LOC100817537 Subtilisin-like protease, Glycine max

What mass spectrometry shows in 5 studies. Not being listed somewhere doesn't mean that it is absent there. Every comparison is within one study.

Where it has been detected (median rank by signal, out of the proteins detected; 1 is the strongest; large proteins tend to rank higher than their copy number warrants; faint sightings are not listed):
* radicle | no. 1000 of 3100 (1 study)
* root | no. 1500 of 5500 (1 study)
* alternative protein food | no. 1900 of 4300 (1 study)
* leaf | no. 2500 of 4500 (2 studies, 560 to 4500)

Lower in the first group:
* 50 mM CaCl2 vs water [radicles of germinating soybean seeds]: 2.1x (n=3)